Plasmodium falciparum PF3D7_1104700.2 (DNA-directed RNA polymerase III subunit RPC8, putative)

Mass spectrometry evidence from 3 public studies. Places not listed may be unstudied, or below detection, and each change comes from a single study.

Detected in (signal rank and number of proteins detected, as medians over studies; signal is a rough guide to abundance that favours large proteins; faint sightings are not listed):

- cultured cells; no. 1500 of 3500 (1 study)
- asexual blood stage (Plasmodium falciparum with Homo sapiens); no. 2400 of 5900 (1 study)
- gametocytes; no. 3000 of 4700 (1 study)